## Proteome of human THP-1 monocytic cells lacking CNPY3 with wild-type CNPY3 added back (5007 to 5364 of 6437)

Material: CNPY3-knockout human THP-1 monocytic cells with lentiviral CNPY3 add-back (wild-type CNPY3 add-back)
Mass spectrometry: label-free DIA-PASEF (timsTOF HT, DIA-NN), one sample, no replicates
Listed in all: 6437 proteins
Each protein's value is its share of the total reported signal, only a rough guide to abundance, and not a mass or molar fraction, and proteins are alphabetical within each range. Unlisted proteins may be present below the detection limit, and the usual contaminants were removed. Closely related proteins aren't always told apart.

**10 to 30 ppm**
Mitochondrial potassium channel ATP-binding subunit (ABCB8) [Q9NUT2]; Multidrug resistance-associated protein 1 (ABCC1) [P33527]; Actin-related protein 8 (ACTR8) [Q9H981]; Acylphosphatase-2 (ACYP2) [P14621]; ADP-ribosylhydrolase ARH1 (ADPRH) [P54922]; Ferroptosis suppressor protein 1 (AIFM2) [Q9BRQ8]; Alpha-ketoglutarate-dependent dioxygenase alkB homolog 4 (ALKBH4) [Q9NXW9]; AP-4 complex subunit epsilon-1 (AP4E1) [Q9UPM8]; AP-5 complex subunit mu-1 (AP5M1) [Q9H0R1]; AP-5 complex subunit zeta-1 (AP5Z1) [O43299]; Serine/threonine-protein kinase A-Raf (ARAF) [P10398].
Arfaptin-2 (ARFIP2) [P53365]; Rho GTPase-activating protein 26 (ARHGAP26) [Q9UNA1]; Rho guanine nucleotide exchange factor 10 (ARHGEF10) [O15013]; Armadillo-like helical domain-containing protein 3 (ARMH3) [Q5T2E6]; Isoaspartyl peptidase/L-asparaginase (ASRGL1) [Q7L266]; Cyclic AMP-dependent transcription factor ATF-2 (ATF2) [P15336]; Cyclic AMP-dependent transcription factor ATF-6 alpha (ATF6) [P18850]; Autophagy-related protein 2 homolog A (ATG2A) [Q2TAZ0]; Renin receptor (ATP6AP2) [O75787]; BAR/IMD domain-containing adapter protein 2 (BAIAP2) [Q9UQB8]; HMG box transcription factor BBX (BBX) [Q8WY36].
Bisphosphoglycerate mutase (BPGM) [P07738]; Serine/threonine-protein kinase B-raf (BRAF) [P15056]; BRCA1-associated protein (BRAP) [Q7Z569]; Transcription factor IIIB 90 kDa subunit (BRF1) [Q92994]; Peregrin (BRPF1) [P55201]; Mitotic checkpoint serine/threonine-protein kinase BUB1 beta (BUB1B) [O60566]; Transmembrane protein C16orf54 (C16orf54) [Q6UWD8]; Protein Njmu-R1 (C17orf75) [Q9HAS0]; Mitochondrial protein C2orf69 (C2orf69) [Q8N8R5]; Carbonic anhydrase-related protein (CA8) [P35219]; Splicing factor Cactin (CACTIN) [Q8WUQ7].
Calcium-binding and coiled-coil domain-containing protein 2 (CALCOCO2) [Q13137]; Calmodulin-regulated spectrin-associated protein 1 (CAMSAP1) [Q5T5Y3]; Carnosine N-methyltransferase (CARNMT1) [Q8N4J0]; Caspase-2 (CASP2) [P42575]; Caspase-7 (CASP7) [P55210]; 3-oxoacyl-[acyl-carrier-protein] reductase (CBR4) [Q8N4T8]; Coiled-coil domain-containing protein 127 (CCDC127) [Q96BQ5]; Cyclin-Y (CCNY) [Q8ND76]; Cell cycle progression protein 1 (CCPG1) [Q9ULG6]; C-C chemokine receptor type 1 (CCR1) [P32246]; CD320 antigen (CD320) [Q9NPF0].
T-cell surface glycoprotein CD4 (CD4) [P01730]; Cdc42 effector protein 4 (CDC42EP4) [Q9H3Q1]; Cell division cycle-associated protein 2 (CDCA2) [Q69YH5]; Cell division cycle-associated 7-like protein (CDCA7L) [Q96GN5]; Cyclin-dependent kinase 12 (CDK12) [Q9NYV4]; Mitochondrial tRNA methylthiotransferase CDK5RAP1 (CDK5RAP1) [Q96SZ6]; Centrosomal protein of 131 kDa (CEP131) [Q9UPN4]; Centrosomal protein of 170 kDa (CEP170) [Q5SW79]; Cilia- and flagella-associated protein 298 (CFAP298) [P57076]; Chromodomain-helicase-DNA-binding protein 7 (CHD7) [Q9P2D1]; Serine/threonine-protein kinase Chk1 (CHEK1) [O14757].
Choline/ethanolamine kinase (CHKB) [Q9Y259]; Rab proteins geranylgeranyltransferase component A 1 (CHM) [P24386]; Carbohydrate sulfotransferase 14 (CHST14) [Q8NCH0]; Inhibitor of nuclear factor kappa-B kinase subunit alpha (CHUK) [O15111]; Cytosolic iron-sulfur assembly component 3 (CIAO3/NARF) [Q9H6Q4]; UMP-CMP kinase 2, mitochondrial (CMPK2) [Q5EBM0]; Cytochrome c oxidase assembly factor 1 homolog (COA1) [Q9GZY4]; COMM domain-containing protein 1 (COMMD1) [Q8N668]; Coronin-2A (CORO2A) [Q92828]; Cytochrome c oxidase assembly protein COX11, mitochondrial (COX11) [Q9Y6N1]; EF-hand calcium-binding domain-containing protein 4B (CRACR2A) [Q9BSW2].
Death domain-containing protein CRADD (CRADD) [P78560]; Protein CREG1 (CREG1) [O75629]; Adapter molecule crk (CRK) [P46108]; Cytokine receptor-like factor 3 (CRLF3) [Q8IUI8]; Lambda-crystallin homolog (CRYL1) [Q9Y2S2]; Cytoplasmic tRNA 2-thiolation protein 1 (CTU1) [Q7Z7A3]; Homeobox protein cut-like 1 (CUX1) [P39880]; Cytochrome P450 1B1 (CYP1B1) [Q16678]; Lanosterol 14-alpha demethylase (CYP51A1) [Q16850]; Cytohesin-2 (CYTH2) [Q99418]; D-2-hydroxyglutarate dehydrogenase, mitochondrial (D2HGDH) [Q8N465].
DDB1- and CUL4-associated factor 5 (DCAF5) [Q96JK2]; Putative ATP-dependent DNA helicase DDX11-like protein 8 (DDX11L8/DDX12P/DDX11) [A8MPP1]; Probable ATP-dependent RNA helicase DDX60-like (DDX60L) [Q5H9U9]; DENN domain-containing protein 1A (DENND1A) [Q8TEH3]; DENN domain-containing protein 1C (DENND1C) [Q8IV53]; Protein DENND6A (DENND6A) [Q8IWF6]; Probable ATP-dependent RNA helicase DHX34 (DHX34) [Q14147]; Distal membrane-arm assembly complex protein 2 (DMAC2) [Q9NW81]; DnaJ homolog subfamily A member 4 (DNAJA4) [Q8WW22]; DnaJ homolog subfamily C member 16 (DNAJC16) [Q9Y2G8]; Docking protein 1 (DOK1) [Q99704].
2-(3-amino-3-carboxypropyl)histidine synthase subunit 1 (DPH1) [Q9BZG8]; Dipeptidyl peptidase 8 (DPP8) [Q6V1X1]; Probable E3 ubiquitin-protein ligase DTX2 (DTX2) [Q86UW9]; ELL-associated factor 1 (EAF1) [Q96JC9]; Endothelin-converting enzyme 1 (ECE1) [P42892]; EF-hand calcium-binding domain-containing protein 14 (EFCAB14) [O75071]; Probable RNA-binding protein EIF1AD (EIF1AD) [Q8N9N8]; Elongator complex protein 4 (ELP4) [Q96EB1]; Gamma-enolase (ENO2) [P09104]; Histone acetyltransferase p300 (EP300) [Q09472]; EPM2A-interacting protein 1 (EPM2AIP1) [Q7L775].
DNA repair endonuclease XPF (ERCC4) [Q92889]; Exonuclease 3'-5' domain-containing protein 2 (EXD2) [Q9NVH0]; Glycosaminoglycan xylosylkinase (FAM20B) [O75063]; Protein FAM76B (FAM76B) [Q5HYJ3]; Fatty acyl-CoA reductase 2 (FAR2) [Q96K12]; F-box/LRR-repeat protein 18 (FBXL18) [Q96ME1]; F-box only protein 4 (FBXO4) [Q9UKT5]; F-BAR domain only protein 2 (FCHO2) [Q0JRZ9]; F-BAR and double SH3 domains protein 1 (FCHSD1) [Q86WN1]; FGFR1 oncogene partner 2 (FGFR1OP2) [Q9NVK5]; Four and a half LIM domains protein 1 (FHL1) [Q13642].
Filamin-A-interacting protein 1 (FILIP1) [Q7Z7B0]; Fibronectin type III domain-containing protein 3B (FNDC3B) [Q53EP0]; Fos-related antigen 2 (FOSL2) [P15408]; Forkhead box protein O3 (FOXO3) [O43524]; Forkhead box protein P2 (FOXP2) [O15409]; FERM domain-containing protein 8 (FRMD8) [Q9BZ67]; Plasma alpha-L-fucosidase (FUCA2) [Q9BTY2]; Gamma-aminobutyric acid receptor-associated protein-like 2 (GABARAPL2) [P60520]; Growth arrest-specific protein 7 (GAS7) [O60861]; Guanylate-binding protein 4 (GBP4) [Q96PP9]; GRIP and coiled-coil domain-containing protein 2 (GCC2) [Q8IWJ2].
Glycerophosphodiester phosphodiesterase 1 (GDE1) [Q9NZC3]; Gem-associated protein 8 (GEMIN8) [Q9NWZ8]; N-acetylglucosamine-1-phosphotransferase subunit gamma (GNPTG) [Q9UJJ9]; GON-4-like protein (GON4L) [Q3T8J9]; GPN-loop GTPase 3 (GPN3) [Q9UHW5]; Protein Aster-A (GRAMD1A) [Q96CP6]; GrpE protein homolog 2, mitochondrial (GRPEL2) [Q8TAA5]; 5-taurinomethyluridine-[tRNA] synthase subunit GTPB3, mitochondrial (GTPBP3) [Q969Y2]; Factor VII-activating protease (HABP2) [Q14520]; HAUS augmin-like complex subunit 2 (HAUS2) [Q9NVX0]; HAUS augmin-like complex subunit 3 (HAUS3) [Q68CZ6].
Histone deacetylase 7 (HDAC7) [Q8WUI4]; HEAT repeat-containing protein 5B (HEATR5B) [Q9P2D3]; HIRA-interacting protein 3 (HIRIP3) [Q9BW71]; Hexokinase-3 (HK3) [P52790]; 3-keto-steroid reductase/17-beta-hydroxysteroid dehydrogenase 7 (HSD17B7) [P56937]; Checkpoint protein HUS1 (HUS1) [O60921]; Immediate early response 3-interacting protein 1 (IER3IP1) [Q9Y5U9]; Inhibitor of growth protein 4 (ING4) [Q9UNL4]; SOSS complex subunit C (INIP) [Q9NRY2]; Type II inositol 1,4,5-trisphosphate 5-phosphatase (INPP5B) [P32019]; T-cell immunomodulatory protein (ITFG1) [Q8TB96].
Integrin alpha-X (ITGAX) [P20702]; E3 ubiquitin-protein ligase Jade-2 (JADE2) [Q9NQC1]; Probable JmjC domain-containing histone demethylation protein 2C (JMJD1C) [Q15652]; Transcription factor JunB (JUNB) [P17275]; Katanin p80 WD40 repeat-containing subunit B1 (KATNB1) [Q9BVA0]; Intermediate conductance calcium-activated potassium channel protein 4 (KCNN4) [O15554]; Kinesin-like protein KIF23 (KIF23) [Q02241]; Krueppel-like factor 16 (KLF16) [Q9BXK1]; Kinase suppressor of Ras 1 (KSR1) [Q8IVT5]; EKC/KEOPS complex subunit LAGE3 (LAGE3) [Q14657]; Laminin subunit gamma-1 (LAMC1) [P11047].
Low density lipoprotein receptor adapter protein 1 (LDLRAP1) [Q5SW96]; LIM domain-containing protein 2 (LIMD2) [Q9BT23]; LIM domain kinase 2 (LIMK2) [P53671]; Lysosomal acid lipase/cholesteryl ester hydrolase (LIPA) [P38571]; LIM domain only protein 7 (LMO7) [Q8WWI1]; ADP-ribose glycohydrolase MACROD1 (MACROD1) [Q9BQ69]; Dual specificity mitogen-activated protein kinase kinase 7 (MAP2K7) [O14733]; Mitogen-activated protein kinase kinase kinase 5 (MAP3K5) [Q99683]; Mitogen-activated protein kinase kinase kinase 7 (MAP3K7) [O43318]; Mitogen-activated protein kinase kinase kinase kinase 1 (MAP4K1) [Q92918]; Mitogen-activated protein kinase kinase kinase kinase 2 (MAP4K2) [Q12851].
Mitogen-activated protein kinase kinase kinase kinase 5 (MAP4K5) [Q9Y4K4]; Serine/threonine-protein kinase greatwall (MASTL) [Q96GX5]; Mediator of RNA polymerase II transcription subunit 11 (MED11) [Q9P086]; Mediator of RNA polymerase II transcription subunit 13-like (MED13L) [Q71F56]; Mediator of RNA polymerase II transcription subunit 14 (MED14) [O60244]; Mediator of RNA polymerase II transcription subunit 21 (MED21) [Q13503]; Mediator of RNA polymerase II transcription subunit 30 (MED30) [Q96HR3]; Homeobox protein Meis1 (MEIS1) [O00470]; Glutathione S-transferase 3, mitochondrial (MGST3) [O14880]; Mid1-interacting protein 1 (MID1IP1) [Q9NPA3]; Mesoderm induction early response protein 1 (MIER1) [Q8N108].
GATOR2 complex protein MIOS (MIOS) [Q9NXC5]; MIT domain-containing protein 1 (MITD1) [Q8WV92]; Muskelin (MKLN1) [Q9UL63]; MAGUK p55 subfamily member 2 (MPP2/PALS2) [Q14168]; rRNA methyltransferase 2, mitochondrial (MRM2) [Q9UI43]; Mitochondrial ribosome-associated GTPase 2 (MTG2) [Q9H4K7]; Metaxin-3 (MTX3) [Q5HYI7]; Mitochondrial ubiquitin ligase activator of NFKB 1 (MUL1) [Q969V5]; Structure-specific endonuclease subunit MUS81 (MUS81) [Q96NY9]; Myosin-10 (MYH10) [P35580]; Unconventional myosin-Ic (MYO1C) [O00159].
N-acylethanolamine-hydrolyzing acid amidase (NAAA) [Q02083]; Nuclear prelamin A recognition factor (NARF) [Q9UHQ1]; Neuron navigator 3 (NAV3) [Q8IVL0]; Neural cell adhesion molecule 1 (NCAM1) [P13591]; Nck-associated protein 5-like (NCKAP5L) [Q9HCH0]; Nuclear receptor coactivator 3 (NCOA3) [Q9Y6Q9]; Nuclear receptor coactivator 6 (NCOA6) [Q14686]; Nuclear distribution protein nudE homolog 1 (NDE1) [Q9NXR1]; NHL repeat-containing protein 3 (NHLRC3) [Q5JS37]; NLR family member X1 (NLRX1) [Q86UT6]; Nucleoside diphosphate kinase homolog 7 (NME7) [Q9Y5B8].
Nicotinamide/nicotinic acid mononucleotide adenylyltransferase 1 (NMNAT1) [Q9HAN9]; Nuclear receptor 2C2-associated protein (NR2C2AP) [Q86WQ0]; Histone-lysine N-methyltransferase NSD2 (NSD2) [O96028]; Histone-lysine N-methyltransferase NSD3 (NSD3) [Q9BZ95]; Bis(5'-nucleosyl)-tetraphosphatase [asymmetrical] (NUDT2) [P50583]; Nucleoporin NUP42 (NUP42) [O15504]; Oxysterol-binding protein-related protein 2 (OSBPL2) [Q9H1P3]; P2X purinoceptor 4 (P2RX4) [Q99571]; PABIR family member 2 (PABIR2) [Q7Z309]; Phosphoprotein associated with glycosphingolipid-enriched microdomains 1 (PAG1) [Q9NWQ8]; Poly(ADP-ribose) glycohydrolase (PARG) [Q86W56].
PAS domain-containing serine/threonine-protein kinase (PASK) [Q96RG2]; Pre-B-cell leukemia transcription factor 3 (PBX3) [P40426]; Pyruvate carboxylase, mitochondrial (PC) [P11498]; Phosducin-like protein (PDCL) [Q13371]; cGMP-inhibited 3',5'-cyclic phosphodiesterase 3B (PDE3B) [Q13370]; CDP-diacylglycerol--glycerol-3-phosphate 3-phosphatidyltransferase, mitochondrial (PGS1) [Q32NB8]; Phosphorylase b kinase regulatory subunit beta (PHKB) [Q93100]; Phosphatidylinositol 4-kinase type 2-alpha (PI4K2A) [Q9BTU6]; E3 SUMO-protein ligase PIAS1 (PIAS1) [O75925]; Piezo-type mechanosensitive ion channel component 1 (PIEZO1) [Q92508]; PIN2/TERF1-interacting telomerase inhibitor 1 (PINX1) [Q96BK5].
Phosphatidylinositol 4-phosphate 5-kinase type-1 gamma (PIP5K1C) [O60331]; Serine/threonine-protein kinase N2 (PKN2) [Q16513]; Protein O-glucosyltransferase 3 (POGLUT3) [Q7Z4H8]; DNA polymerase alpha catalytic subunit (POLA1) [P09884]; DNA polymerase alpha subunit B (POLA2) [Q14181]; DNA polymerase beta (POLB) [P06746]; DNA polymerase epsilon subunit 2 (POLE2) [P56282]; Proteasome maturation protein (POMP) [Q9Y244]; Liprin-beta-1 (PPFIBP1) [Q86W92]; Protein phosphatase 1 regulatory subunit 12C (PPP1R12C) [Q9BZL4]; Serine/threonine-protein kinase D3 (PRKD3) [O94806].
Protein arginine N-methyltransferase 9 (PRMT9) [Q6P2P2]; Mitochondrial ribonuclease P catalytic subunit (PRORP) [O15091]; Proline-serine-threonine phosphatase-interacting protein 1 (PSTPIP1) [O43586]; Pentatricopeptide repeat-containing protein 2, mitochondrial (PTCD2) [Q8WV60]; Tyrosine-protein phosphatase non-receptor type 9 (PTPN9) [P43378]; Pseudouridylate synthase PUS7L (PUS7L) [Q9H0K6]; PWWP domain-containing protein 2A (PWWP2A) [Q96N64]; Sulfhydryl oxidase 1 (QSOX1) [O00391]; Ras-related protein Rab-7L1 (RAB29) [O14966]; Ras-related protein Rab-2B (RAB2B) [Q8WUD1]; Ras-related protein Rab-43 (RAB43) [Q86YS6].
Cell cycle checkpoint protein RAD17 (RAD17) [O75943]; DNA repair protein RAD51 homolog 3 (RAD51C) [O43502]; Helicase ARIP4 (RAD54L2) [Q9Y4B4]; Ras GTPase-activating protein 2 (RASA2) [Q15283]; RAS protein activator like-3 (RASAL3) [Q86YV0]; RNA binding protein fox-1 homolog 2 (RBFOX2) [O43251]; Probable RNA-binding protein 23 (RBM23) [Q86U06]; RNA-binding protein 45 (RBM45) [Q8IUH3]; Roquin-1 (RC3H1) [Q5TC82]; RAB11-binding protein RELCH (RELCH) [Q9P260]; DNA-binding protein RFXANK (RFXANK) [O14593].
Regulatory factor X-associated protein (RFXAP) [O00287]; Ras and Rab interactor-like protein (RINL) [Q6ZS11]; Regulator of microtubule dynamics protein 2 (RMDN2) [Q96LZ7]; RecQ-mediated genome instability protein 2 (RMI2) [Q96E14]; E3 ubiquitin-protein ligase RNF123 (RNF123) [Q5XPI4]; E3 ubiquitin-protein ligase RING2 (RNF2) [Q99496]; Ras-related protein R-Ras2 (RRAS2) [P62070]; Radical S-adenosyl methionine domain-containing protein 1, mitochondrial (RSAD1) [Q9HA92]; Splicing factor, arginine/serine-rich 19 (SCAF1) [Q9H7N4]; Epimerase family protein SDR39U1 (SDR39U1) [Q9NRG7]; Vesicle-trafficking protein SEC22a (SEC22A) [Q96IW7].
Semaphorin-4C (SEMA4C) [Q9C0C4]; Septin-5 (SEPTIN5) [Q99719]; Scm-like with four MBT domains protein 2 (SFMBT2) [Q5VUG0]; Sideroflexin-4 (SFXN4) [Q6P4A7]; SH2 domain-containing protein 4A (SH2D4A) [Q9H788]; SHC SH2 domain-binding protein 1 (SHCBP1) [Q8NEM2]; Serine/threonine-protein kinase SIK3 (SIK3) [Q9Y2K2]; SUMO-interacting motif-containing protein 1 (SIMC1) [Q8NDZ2]; Signal-regulatory protein beta-1 (SIRPB1) [O00241]; NAD-dependent protein deacetylase sirtuin-1 (SIRT1) [Q96EB6]; Monocarboxylate transporter 2 (SLC16A7) [O60669].
Reduced folate transporter (SLC19A1) [P41440]; Kidney mitochondrial carrier protein 1 (SLC25A30) [Q5SVS4]; Mitochondrial glutathione transporter SLC25A40 (SLC25A40) [Q8TBP6]; Glucose-6-phosphate exchanger SLC37A4 (SLC37A4) [O43826]; Sodium-dependent multivitamin transporter (SLC5A6) [Q9Y289]; Sodium/calcium exchanger 1 (SLC8A1) [P32418]; Sarcolemmal membrane-associated protein (SLMAP) [Q14BN4]; Mothers against decapentaplegic homolog 4 (SMAD4) [Q13485]; Histone-lysine N-methyltransferase SMYD3 (SMYD3) [Q9H7B4]; Sorting nexin-18 (SNX18) [Q96RF0]; Sterol O-acyltransferase 1 (SOAT1) [P35610].
Sortilin (SORT1) [Q99523]; SPATS2-like protein (SPATS2L) [Q9NUQ6]; Msx2-interacting protein (SPEN) [Q96T58]; Spatacsin (SPG11) [Q96JI7]; Signal peptide peptidase-like 2B (SPPL2B) [Q8TCT7]; SPRY domain-containing protein 4 (SPRYD4) [Q8WW59]; SS18-like protein 2 (SS18L2) [Q9UHA2]; Stromal interaction molecule 2 (STIM2) [Q9P246]; Serine/threonine-protein kinase 32C (STK32C) [Q86UX6]; Synaptojanin-2 (SYNJ2) [O15056]; Transcription initiation factor TFIID subunit 1 (TAF1) [P21675].
TATA box-binding protein-associated factor RNA polymerase I subunit B (TAF1B) [Q53T94]; Transcription initiation factor TFIID subunit 3 (TAF3) [Q5VWG9]; Protein TANC1 (TANC1) [Q9C0D5]; Transport and Golgi organization protein 6 homolog (TANGO6) [Q9C0B7]; Protein TASOR 2 (TASOR2) [Q5VWN6]; TBC1 domain family member 1 (TBC1D1) [Q86TI0]; TATA box-binding protein-like 1 (TBPL1) [P62380]; Transcription elongation factor A N-terminal and central domain-containing protein 2 (TCEANC2) [Q96MN5]; Transcription factor 20 (TCF20) [Q9UGU0]; Tudor domain-containing protein 3 (TDRD3) [Q9H7E2]; Testis-expressed protein 30 (TEX30) [Q5JUR7].
Mitochondrial import inner membrane translocase subunit Tim10 B (TIMM10B) [Q9Y5J6]; TIMELESS-interacting protein (TIPIN) [Q9BVW5]; TLE family member 5 (TLE5) [Q08117]; Transmembrane and coiled-coil domain-containing protein 4 (TMCO4) [Q5TGY1]; Transmembrane protein 131-like (TMEM131L) [A2VDJ0]; Transmembrane protein 41A (TMEM41A) [Q96HV5]; Transportin-2 (TNPO2) [O14787]; Trinucleotide repeat-containing gene 6B protein (TNRC6B) [Q9UPQ9]; Mitochondrial import receptor subunit TOM7 homolog (TOMM7) [Q9P0U1]; Torsin-1B (TOR1B) [O14657]; Tumor necrosis factor receptor type 1-associated DEATH domain protein (TRADD) [Q15628].
TNF receptor-associated factor 6 (TRAF6) [Q9Y4K3]; Trafficking protein particle complex subunit 6A (TRAPPC6A) [O75865]; tRNA (adenine(58)-N(1))-methyltransferase catalytic subunit TRMT61A (TRMT61A) [Q96FX7]; tRNA-splicing endonuclease subunit Sen2 (TSEN2) [Q8NCE0]; Testis-specific Y-encoded-like protein 1 (TSPYL1) [Q9H0U9]; Tetratricopeptide repeat protein 39C (TTC39C) [Q8N584]; Transcription termination factor 2 (TTF2) [Q9UNY4]; Tubulin beta-4A chain (TUBB4A) [P04350]; Gamma-tubulin complex component 6 (TUBGCP6) [Q96RT7]; Speckle targeted PIP5K1A-regulated poly(A) polymerase (TUT1) [Q9H6E5]; Terminal uridylyltransferase 4 (TUT4) [Q5TAX3].
S-adenosyl-L-methionine-dependent tRNA 4-demethylwyosine synthase TYW1B (TYW1B/TYW1) [Q6NUM6]; Ubinuclein-2 (UBN2) [Q6ZU65]; E3 ubiquitin-protein ligase UBR2 (UBR2) [Q8IWV8]; Ubiquitin carboxyl-terminal hydrolase 46 (USP46) [P62068]; von Hippel-Lindau disease tumor suppressor (VHL) [P40337]; Vacuolar protein sorting-associated protein 26C (VPS26C) [O14972]; Vacuolar protein sorting-associated protein 41 homolog (VPS41) [P49754]; Syndetin (VPS50) [Q96JG6]; V-type immunoglobulin domain-containing suppressor of T-cell activation (VSIR) [Q9H7M9]; WD repeat and coiled-coil-containing protein (WDCP) [Q9H6R7]; WD repeat and FYVE domain-containing protein 2 (WDFY2) [Q96P53].
WD repeat-containing protein 37 (WDR37) [Q9Y2I8]; WD repeat-containing protein 62 (WDR62) [O43379]; Telomerase Cajal body protein 1 (WRAP53) [Q9BUR4]; DNA repair protein complementing XP-C cells (XPC) [Q01831]; Zinc finger CCCH domain-containing protein 8 (ZC3H8) [Q8N5P1]; Zinc finger CCHC-type and RNA-binding motif-containing protein 1 (ZCRB1) [Q8TBF4]; Palmitoyltransferase ZDHHC13 (ZDHHC13) [Q8IUH4]; Palmitoyltransferase ZDHHC3 (ZDHHC3) [Q9NYG2]; 5'-3' DNA helicase ZGRF1 (ZGRF1) [Q86YA3]; Zinc fingers and homeoboxes protein 2 (ZHX2) [Q9Y6X8]; Zinc finger protein 131 (ZNF131) [P52739].
Zinc finger protein 143 (ZNF143) [P52747]; Zinc finger protein 280D (ZNF280D) [Q6N043]; Zinc finger protein 407 (ZNF407) [Q9C0G0]; Zinc finger protein 593 (ZNF593) [O00488]; Zinc finger protein 618 (ZNF618) [Q5T7W0]; Zinc finger protein 706 (ZNF706) [Q9Y5V0].